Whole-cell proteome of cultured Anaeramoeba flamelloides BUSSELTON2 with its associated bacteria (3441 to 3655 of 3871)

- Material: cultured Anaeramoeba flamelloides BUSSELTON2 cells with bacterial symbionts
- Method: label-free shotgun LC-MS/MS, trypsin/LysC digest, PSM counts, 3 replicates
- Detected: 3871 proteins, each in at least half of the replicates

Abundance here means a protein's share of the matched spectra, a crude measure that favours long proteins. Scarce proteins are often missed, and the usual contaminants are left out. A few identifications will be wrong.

- M0812_10264 (Uncharacterized protein) from Anaeramoeba flamelloides  20 ppm
- M0812_22676 (Uncharacterized protein) from Anaeramoeba flamelloides  20 ppm
- M0812_11736 (Methylmalonyl-coa mutase) from Anaeramoeba flamelloides  20 ppm
- M0812_07212 (Trivet isoform i) from Anaeramoeba flamelloides  20 ppm
- M0812_17371 (Rcc1 and btb domain-containing protein) from Anaeramoeba flamelloides  20 ppm
- M0812_00108 (Uncharacterized protein) from Anaeramoeba flamelloides  20 ppm
- WDP88111.1 (MAG: hypothetical protein HUN05_16835) from Desulfobacter sp.  20 ppm
- WDP85148.1 (MAG: CooT family nickel-binding protein) from Desulfobacter sp.  20 ppm
- M0812_13168 (DNA-directed RNA polymerases i and iii subunit rpac2) from Anaeramoeba flamelloides  20 ppm
- M0812_07455 (BTB domain-containing protein) from Anaeramoeba flamelloides  20 ppm
- M0812_04773 (Cysteine protease) from Anaeramoeba flamelloides  20 ppm
- M0812_06899 (T-snare domain-containing protein) from Anaeramoeba flamelloides  20 ppm
- M0812_03446 (N(Alpha)-acetyltransferase 15/16 isoform a) from Anaeramoeba flamelloides  20 ppm
- M0812_15185 (Serine/threonine-protein phosphatase 6 regulatory subunit) from Anaeramoeba flamelloides  20 ppm
- M0812_10583 (26s proteasome non-atpase regulatory subunit 5-related) from Anaeramoeba flamelloides  20 ppm
- M0812_03571 (DNA polymerase) from Anaeramoeba flamelloides  20 ppm
- M0812_10274 (Protein disulfide isomerase) from Anaeramoeba flamelloides  20 ppm
- M0812_19930 (Right handed beta helix domain-containing protein) from Anaeramoeba flamelloides  20 ppm
- M0812_02466 (Metal tolerance protein c3-related) from Anaeramoeba flamelloides  20 ppm
- M0812_04584 (Btk-binding protein-related) from Anaeramoeba flamelloides  20 ppm
- M0812_01660 (Prolyl endopeptidase) from Anaeramoeba flamelloides  20 ppm
- M0812_08170 (Pescadillo homolog) from Anaeramoeba flamelloides  19 ppm
- M0812_20806 (Thioredoxin-1-related) from Anaeramoeba flamelloides  19 ppm
- WDP84597.1 (MAG: ribosome maturation factor RimP) from Desulfobacter sp.  19 ppm
- M0812_19247 (Btb (Poz) domain-containing 2a-related) from Anaeramoeba flamelloides  19 ppm
- M0812_06694 (Receptor expression-enhancing protein) from Anaeramoeba flamelloides  19 ppm
- WDP85708.1 (MAG: glutamate--tRNA ligase) from Desulfobacter sp.  19 ppm
- WDP86984.1 (MAG: type I restriction enzyme HsdR N-terminal domain-containing protein) from Desulfobacter sp.  19 ppm
- WDP85569.1 (MAG: OsmC family protein) from Desulfobacter sp.  19 ppm
- M0812_13848 (Tryptophan RNA-binding attenuator protein-like protein) from Anaeramoeba flamelloides  19 ppm
- M0812_00932 (Btk-binding protein-related) from Anaeramoeba flamelloides  19 ppm
- WDP85147.1 (MAG: DUF3842 family protein) from Desulfobacter sp.  19 ppm
- M0812_18318 (J domain-containing protein) from Anaeramoeba flamelloides  19 ppm
- M0812_00628 (HEAT repeat-containing protein 1) from Anaeramoeba flamelloides  19 ppm
- M0812_01230 (Ras and ef-hand domain-containing protein) from Anaeramoeba flamelloides  19 ppm
- M0812_21912 (Guanine nucleotide-binding protein g(O) subunit alpha) from Anaeramoeba flamelloides  19 ppm
- M0812_10121 (Protein HGH1 homolog) from Anaeramoeba flamelloides  19 ppm
- M0812_10750 (Chromatin structure-remodeling complex protein syd) from Anaeramoeba flamelloides  19 ppm
- M0812_29302 (Developmentally-regulated gtp-binding protein) from Anaeramoeba flamelloides  19 ppm
- M0812_03448 (Counting factor associated protein D) from Anaeramoeba flamelloides  19 ppm
- M0812_04604 (Thump domain containing protein 1-related) from Anaeramoeba flamelloides  19 ppm
- WDP85682.1 (MAG: polysulfide reductase NrfD) from Desulfobacter sp.  19 ppm
- M0812_15160 (Transmembrane protein) from Anaeramoeba flamelloides  19 ppm
- M0812_12346 (N(6)-L-threonylcarbamoyladenine synthase) from Anaeramoeba flamelloides  19 ppm
- M0812_01196 (Sec24-related protein) from Anaeramoeba flamelloides  19 ppm
- M0812_27180 (E3 ubiquitin-protein ligase) from Anaeramoeba flamelloides  19 ppm
- M0812_11920 (Cyanophycinase) from Anaeramoeba flamelloides  19 ppm
- M0812_02529 (Inner membrane protein yaah) from Anaeramoeba flamelloides  19 ppm
- M0812_15096 (Uncharacterized protein) from Anaeramoeba flamelloides  19 ppm
- M0812_19419 (Tetratricopeptide repeat protein) from Anaeramoeba flamelloides  19 ppm
- M0812_25416 (HECT-type E3 ubiquitin transferase) from Anaeramoeba flamelloides  19 ppm
- M0812_04363 (Dedicator of cytokinesis dock) from Anaeramoeba flamelloides  19 ppm
- WDP87626.1 (MAG: hypothetical protein HUN05_22915) from Desulfobacter sp.  19 ppm
- M0812_30186 (Vitellogenin domain-containing protein) from Anaeramoeba flamelloides  19 ppm
- M0812_09055 (Wd repeat-containing protein) from Anaeramoeba flamelloides  19 ppm
- M0812_14741 (Copine) from Anaeramoeba flamelloides  19 ppm
- M0812_03667 (Ras-related protein Rab-7b) from Anaeramoeba flamelloides  19 ppm
- M0812_01417 (Transformer-2 sex-determining protein) from Anaeramoeba flamelloides  19 ppm
- M0812_14301 (Atp-dependent metallopeptidase ftsh/yme1/tma family protein) from Anaeramoeba flamelloides  19 ppm
- WDP84562.1 (MAG: FadR family transcriptional regulator) from Desulfobacter sp.  19 ppm
- M0812_08175 (Cytoplasmic dynein 1 intermediate chain-related) from Anaeramoeba flamelloides  19 ppm
- M0812_01337 (Protein kinase domain-containing protein) from Anaeramoeba flamelloides  19 ppm, detected in 2 of 3
- M0812_27207 (Comm domain-containing protein) from Anaeramoeba flamelloides  19 ppm, detected in 2 of 3
- WDP85435.1 (MAG: Coenzyme F420 hydrogenase/dehydrogenase, beta subunit C-terminal domain) from Desulfobacter sp.  19 ppm, detected in 2 of 3
- M0812_05169 (Serine/threonine-protein kinase fhke-related) from Anaeramoeba flamelloides  19 ppm, detected in 2 of 3
- M0812_28084 (Molting protein mlt-4) from Anaeramoeba flamelloides  19 ppm, detected in 2 of 3
- M0812_27315 (Bitesize isoform i) from Anaeramoeba flamelloides  19 ppm, detected in 2 of 3
- M0812_00625 (peptidylprolyl isomerase) from Anaeramoeba flamelloides  19 ppm, detected in 2 of 3
- WDP88095.1 (MAG: aminopeptidase N) from Desulfobacter sp.  19 ppm, detected in 2 of 3
- M0812_00228 (Calnexin 14d-related) from Anaeramoeba flamelloides  19 ppm, detected in 2 of 3
- WDP87638.1 (MAG: DNA/RNA nuclease SfsA) from Desulfobacter sp.  19 ppm, detected in 2 of 3
- M0812_30295 (Ribosome maturation protein SBDS) from Anaeramoeba flamelloides  19 ppm, detected in 2 of 3
- M0812_21483 (Actin) from Anaeramoeba flamelloides  19 ppm, detected in 2 of 3
- M0812_08386 (Transcription elongation factor spt6) from Anaeramoeba flamelloides  19 ppm, detected in 2 of 3
- M0812_18611 (Large subunit gtpase 1) from Anaeramoeba flamelloides  19 ppm, detected in 2 of 3
- WDP84728.1 (MAG: pantoate--beta-alanine ligase) from Desulfobacter sp.  19 ppm, detected in 2 of 3
- WDP85390.1 (MAG: RnfABCDGE type electron transport complex subunit B) from Desulfobacter sp.  19 ppm, detected in 2 of 3
- M0812_16606 (Vacuolar protein sorting-associated protein 33a) from Anaeramoeba flamelloides  19 ppm, detected in 2 of 3
- M0812_01270 (Btk-binding protein-related) from Anaeramoeba flamelloides  19 ppm, detected in 2 of 3
- M0812_25976 (High mobility group protein dsp1) from Anaeramoeba flamelloides  19 ppm, detected in 2 of 3
- M0812_29669 (Translation initiation factor IF2/IF5 domain-containing protein) from Anaeramoeba flamelloides  19 ppm, detected in 2 of 3
- WDP83900.1 (MAG: class I SAM-dependent RNA methyltransferase) from Desulfobacter sp.  19 ppm, detected in 2 of 3
- WDP85109.1 (MAG: sigma-54-dependent Fis family transcriptional regulator) from Desulfobacter sp.  19 ppm, detected in 2 of 3
- M0812_07842 (Pep-cterm sorting domain-containing protein) from Anaeramoeba flamelloides  19 ppm, detected in 2 of 3
- M0812_02592 (Lipopolysaccharide assembly protein b) from Anaeramoeba flamelloides  19 ppm, detected in 2 of 3
- WDP87888.1 (MAG: efflux RND transporter periplasmic adaptor subunit) from Desulfobacter sp.  19 ppm, detected in 2 of 3
- M0812_28976 (Programmed cell death protein) from Anaeramoeba flamelloides  19 ppm, detected in 2 of 3
- WDP86112.1 (MAG: response regulator) from Desulfobacter sp.  19 ppm, detected in 2 of 3
- WDP87643.1 (MAG: ferredoxin) from Desulfobacter sp.  19 ppm, detected in 2 of 3
- M0812_23555 (Sca1 complex scaffold protein scaa) from Anaeramoeba flamelloides  19 ppm, detected in 2 of 3
- WDP85734.1 (MAG: KH domain-containing protein) from Desulfobacter sp.  19 ppm, detected in 2 of 3
- WDP86795.1 (MAG: response regulator) from Desulfobacter sp.  19 ppm, detected in 2 of 3
- WDP86165.1 (MAG: hemerythrin family protein) from Desulfobacter sp.  19 ppm, detected in 2 of 3
- WDP85687.1 (MAG: RsbRD N-terminal domain-containing protein) from Desulfobacter sp.  19 ppm, detected in 2 of 3
- M0812_11769 (Reductase) from Anaeramoeba flamelloides  19 ppm, detected in 2 of 3
- WDP86806.1 (MAG: NAD(P)-dependent glycerol-3-phosphate dehydrogenase) from Desulfobacter sp.  19 ppm, detected in 2 of 3
- WDP86526.1 (MAG: integration host factor subunit beta) from Desulfobacter sp.  19 ppm, detected in 2 of 3
- M0812_22433 (non-specific serine/threonine protein kinase) from Anaeramoeba flamelloides  19 ppm, detected in 2 of 3
- WDP86813.1 (MAG: MoxR family ATPase) from Desulfobacter sp.  19 ppm, detected in 2 of 3
- M0812_12532 (Alanyl-tRNA editing protein) from Anaeramoeba flamelloides  19 ppm, detected in 2 of 3
- M0812_28381 (Coiled-coil domain-containing protein) from Anaeramoeba flamelloides  19 ppm, detected in 2 of 3
- M0812_21656 (BTB domain-containing protein) from Anaeramoeba flamelloides  19 ppm, detected in 2 of 3
- M0812_01018 (Ribosome production factor 2 homolog) from Anaeramoeba flamelloides  18 ppm, detected in 2 of 3
- M0812_22981 (Nnp-1 protein putative nuclear protein 1 nop52) from Anaeramoeba flamelloides  18 ppm, detected in 2 of 3
- M0812_09780 (Regulator of chromosome condensation) from Anaeramoeba flamelloides  18 ppm, detected in 2 of 3
- M0812_04043 (Ngep-related) from Anaeramoeba flamelloides  17 ppm
- M0812_22739 (Protease s28 pro-x carboxypeptidase-related) from Anaeramoeba flamelloides  17 ppm
- M0812_19262 (Tenascin) from Anaeramoeba flamelloides  17 ppm
- M0812_10249 (Xenotropic and polytropic retrovirus receptor) from Anaeramoeba flamelloides  17 ppm
- M0812_26904 (Uridine nucleosidase) from Anaeramoeba flamelloides  17 ppm, detected in 2 of 3
- M0812_24349 (Thioredoxin-1-related) from Anaeramoeba flamelloides  17 ppm, detected in 2 of 3
- M0812_10699 (Cytochrome c-type biogenesis protein) from Anaeramoeba flamelloides  17 ppm, detected in 2 of 3
- M0812_24332 (NADP-dependent oxidoreductase domain-containing protein) from Anaeramoeba flamelloides  17 ppm
- M0812_11889 (Mitochondrial Rho GTPase) from Anaeramoeba flamelloides  17 ppm
- M0812_11366 (Protein CLP1 homolog) from Anaeramoeba flamelloides  17 ppm
- M0812_09945 (Nad p h oxidoreductase-related) from Anaeramoeba flamelloides  17 ppm
- M0812_17195 (Midasin) from Anaeramoeba flamelloides  17 ppm
- M0812_10402 (Protein disulfide isomerase) from Anaeramoeba flamelloides  17 ppm
- M0812_22984 (Countin-like protein-related) from Anaeramoeba flamelloides  17 ppm
- M0812_17974 (Beta-1,4-mannosyltransferase) from Anaeramoeba flamelloides  17 ppm
- M0812_24186 (Wd-repeat protein) from Anaeramoeba flamelloides  17 ppm
- M0812_02004 (Transmembrane protein) from Anaeramoeba flamelloides  17 ppm
- M0812_07328 (Wd repeat containing protein) from Anaeramoeba flamelloides  17 ppm
- M0812_29782 (Alpha-protein kinase vwka) from Anaeramoeba flamelloides  17 ppm
- M0812_04562 (Uncharacterized protein) from Anaeramoeba flamelloides  17 ppm
- M0812_14076 (SEC7 domain-containing protein) from Anaeramoeba flamelloides  17 ppm
- M0812_16480 (Serine/threonine-protein phosphatase) from Anaeramoeba flamelloides  17 ppm
- M0812_14913 (Phosphoinositide phosphatase sac9-related) from Anaeramoeba flamelloides  17 ppm
- M0812_01436 (Pre-mRNA-processing factor) from Anaeramoeba flamelloides  17 ppm
- M0812_14653 (Udp-glucose 4-epimerase) from Anaeramoeba flamelloides  17 ppm
- M0812_22585 (Copine-8) from Anaeramoeba flamelloides  17 ppm
- M0812_16380 (Pre-rRNA-processing protein tsr1) from Anaeramoeba flamelloides  17 ppm
- M0812_23857 (type I protein arginine methyltransferase) from Anaeramoeba flamelloides  17 ppm
- M0812_20760 (Vacuolar protein sorting-associated protein 18) from Anaeramoeba flamelloides  17 ppm
- M0812_04072 (Glucose repressible protein mak10) from Anaeramoeba flamelloides  17 ppm, detected in 2 of 3
- M0812_08734 (RNA polymerase-associated protein ctr9) from Anaeramoeba flamelloides  16 ppm
- WDP87317.1 (MAG: phosphoribosyl-AMP cyclohydrolase) from Desulfobacter sp.  16 ppm
- M0812_18387 (Zyxin/trip6) from Anaeramoeba flamelloides  16 ppm
- WDP84211.1 (MAG: hypothetical protein HUN05_02740) from Desulfobacter sp.  16 ppm
- M0812_26594 (Protein phosphatase 3 regulatory subunit b alpha isoform type) from Anaeramoeba flamelloides  16 ppm
- M0812_08521 (D-glutamate cyclase) from Anaeramoeba flamelloides  16 ppm
- M0812_04842 (Inner membrane protein yaah) from Anaeramoeba flamelloides  16 ppm
- M0812_11311 (Inner membrane protein yaah) from Anaeramoeba flamelloides  16 ppm
- M0812_09154 (COMM domain-containing protein 3) from Anaeramoeba flamelloides  16 ppm
- WDP87198.1 (MAG: preprotein translocase subunit SecE) from Desulfobacter sp.  16 ppm
- M0812_05045 (Neural wiskott-aldrich syndrome protein) from Anaeramoeba flamelloides  16 ppm
- M0812_29249 (Guanine nucleotide-binding protein g(O) subunit alpha) from Anaeramoeba flamelloides  16 ppm
- M0812_27908 (Nucleolar RNA-associated protein) from Anaeramoeba flamelloides  16 ppm
- M0812_15912 (Nudix hydrolase domain-containing protein) from Anaeramoeba flamelloides  16 ppm
- M0812_03911 (non-specific serine/threonine protein kinase) from Anaeramoeba flamelloides  16 ppm
- M0812_08779 (Target of myb protein) from Anaeramoeba flamelloides  16 ppm
- M0812_01439 (Alcohol o-acetyltransferase 1-related) from Anaeramoeba flamelloides  16 ppm
- M0812_06920 (Disheveled-associated activator of morphogenesis) from Anaeramoeba flamelloides  16 ppm
- M0812_20603 (Equilibrative nucleoside transporter 1 isoform a) from Anaeramoeba flamelloides  16 ppm
- M0812_26788 (Chascon isoform d-related) from Anaeramoeba flamelloides  16 ppm
- M0812_14063 (BTB domain-containing protein) from Anaeramoeba flamelloides  16 ppm
- M0812_03069 (Dystroglycan-type cadherin-like domain-containing protein) from Anaeramoeba flamelloides  16 ppm
- WDP88117.1 (MAG: hypothetical protein HUN05_17500) from Desulfobacter sp.  16 ppm
- M0812_25464 (Hydroperoxide reductase) from Anaeramoeba flamelloides  16 ppm
- M0812_29543 (protein-tyrosine-phosphatase) from Anaeramoeba flamelloides  16 ppm
- M0812_04979 (cyclin-dependent kinase) from Anaeramoeba flamelloides  16 ppm
- M0812_18597 (Poly [ADP-ribose] polymerase) from Anaeramoeba flamelloides  16 ppm
- M0812_01840 (Translation initiation factor eIF2B subunit gamma) from Anaeramoeba flamelloides  16 ppm
- M0812_20304 (Uncharacterized protein) from Anaeramoeba flamelloides  16 ppm
- M0812_27283 (Eukaryotic translation initiation factor 4 gamma) from Anaeramoeba flamelloides  16 ppm
- M0812_29201 (Hsc70cb isoform g-related) from Anaeramoeba flamelloides  16 ppm
- M0812_02872 (Uncharacterized protein) from Anaeramoeba flamelloides  16 ppm
- M0812_15932 (Vacuolar protein sorting-associated protein 13c) from Anaeramoeba flamelloides  16 ppm
- WDP84544.1 (MAG: pyridoxal phosphate-dependent aminotransferase) from Desulfobacter sp.  16 ppm
- M0812_11320 (Uncharacterized protein) from Anaeramoeba flamelloides  16 ppm
- M0812_03468 (Actin-5c-related) from Anaeramoeba flamelloides  16 ppm
- WDP85120.1 (MAG: hypothetical protein HUN05_08205) from Desulfobacter sp.  16 ppm
- WDP86789.1 (MAG: hydrogenase iron-sulfur subunit) from Desulfobacter sp.  16 ppm
- M0812_22174 (Uncharacterized protein) from Anaeramoeba flamelloides  16 ppm
- M0812_20291 (GTP-binding nuclear protein) from Anaeramoeba flamelloides  16 ppm
- M0812_03959 (Polyubiquitin) from Anaeramoeba flamelloides  16 ppm
- M0812_16872 (cyclin-dependent kinase) from Anaeramoeba flamelloides  16 ppm
- M0812_27925 (Molybdenum cofactor sulfurase) from Anaeramoeba flamelloides  16 ppm
- M0812_04291 (T-snare domain-containing protein) from Anaeramoeba flamelloides  16 ppm, detected in 2 of 3
- M0812_03731 (Eukaryotic translation initiation factor 4e related) from Anaeramoeba flamelloides  16 ppm, detected in 2 of 3
- M0812_29423 (5'-nucleotidase domain-containing protein) from Anaeramoeba flamelloides  16 ppm, detected in 2 of 3
- WDP87146.1 (MAG: uroporphyrinogen-III C-methyltransferase) from Desulfobacter sp.  16 ppm, detected in 2 of 3
- WDP86232.1 (MAG: ABC transporter ATP-binding protein) from Desulfobacter sp.  16 ppm, detected in 2 of 3
- M0812_14513 (Sad1/unc-84-like protein-related) from Anaeramoeba flamelloides  16 ppm, detected in 2 of 3
- M0812_23112 (Btk-binding protein-related) from Anaeramoeba flamelloides  16 ppm, detected in 2 of 3
- M0812_17664 (Calcium binding protein) from Anaeramoeba flamelloides  16 ppm, detected in 2 of 3
- M0812_22252 (Protein-S-isoprenylcysteine O-methyltransferase) from Anaeramoeba flamelloides  16 ppm, detected in 2 of 3
- M0812_23341 (Uncharacterized protein) from Anaeramoeba flamelloides  16 ppm, detected in 2 of 3
- WDP86033.1 (MAG: NADH-quinone oxidoreductase subunit NuoE) from Desulfobacter sp.  16 ppm, detected in 2 of 3
- M0812_27256 (RNA helicase) from Anaeramoeba flamelloides  16 ppm, detected in 2 of 3
- M0812_25315 (Uncharacterized protein) from Anaeramoeba flamelloides  16 ppm, detected in 2 of 3
- M0812_29287 (Tetratricopeptide repeat protein) from Anaeramoeba flamelloides  16 ppm, detected in 2 of 3
- M0812_15216 (Uncharacterized protein) from Anaeramoeba flamelloides  16 ppm, detected in 2 of 3
- M0812_24092 (BTB domain-containing protein) from Anaeramoeba flamelloides  16 ppm, detected in 2 of 3
- WDP86060.1 (MAG: 2-oxoacid:acceptor oxidoreductase subunit alpha) from Desulfobacter sp.  16 ppm, detected in 2 of 3
- WDP83828.1 (MAG: cytochrome c554 family protein) from Desulfobacter sp.  16 ppm, detected in 2 of 3
- WDP86752.1 (MAG: hydrogenase) from Desulfobacter sp.  16 ppm, detected in 2 of 3
- M0812_22974 (Ccr4-not transcription complex subunit) from Anaeramoeba flamelloides  16 ppm, detected in 2 of 3
- M0812_05024 (F-box only protein) from Anaeramoeba flamelloides  16 ppm, detected in 2 of 3
- M0812_15769 (Armadillo repeat-containing protein) from Anaeramoeba flamelloides  16 ppm, detected in 2 of 3
- WDP87047.1 (MAG: TRAP transporter substrate-binding protein DctP) from Desulfobacter sp.  16 ppm, detected in 2 of 3
- WDP86263.1 (MAG: Rne/Rng family ribonuclease) from Desulfobacter sp.  16 ppm, detected in 2 of 3
- WDP86536.1 (MAG: DUF370 domain-containing protein) from Desulfobacter sp.  16 ppm, detected in 2 of 3
- WDP85912.1 (MAG: zinc ribbon domain-containing protein) from Desulfobacter sp.  16 ppm, detected in 2 of 3
- WDP86030.1 (MAG: hydrogenase iron-sulfur subunit) from Desulfobacter sp.  16 ppm, detected in 2 of 3
- WDP88010.1 (MAG: OadG family protein) from Desulfobacter sp.  16 ppm, detected in 2 of 3
- M0812_12785 (Ef-hand protein) from Anaeramoeba flamelloides  16 ppm, detected in 2 of 3
- WDP86666.1 (MAG: acetolactate synthase small subunit) from Desulfobacter sp.  16 ppm, detected in 2 of 3
- WDP85471.1 (MAG: CarD family transcriptional regulator) from Desulfobacter sp.  16 ppm, detected in 2 of 3
- M0812_05720 (N-acetyl-D-glucosamine kinase) from Anaeramoeba flamelloides  16 ppm, detected in 2 of 3
- M0812_11306 (Chascon isoform d-related) from Anaeramoeba flamelloides  16 ppm, detected in 2 of 3
- M0812_06664 (Ubiquitin carboxyl-terminal hydrolase faf-x-related) from Anaeramoeba flamelloides  15 ppm, detected in 2 of 3
- M0812_10205 (Nck-associated protein) from Anaeramoeba flamelloides  15 ppm, detected in 2 of 3
- WDP85867.1 (MAG: adenine phosphoribosyltransferase) from Desulfobacter sp.  15 ppm, detected in 2 of 3
- WDP84696.1 (MAG: Jag N-terminal domain-containing protein) from Desulfobacter sp.  15 ppm, detected in 2 of 3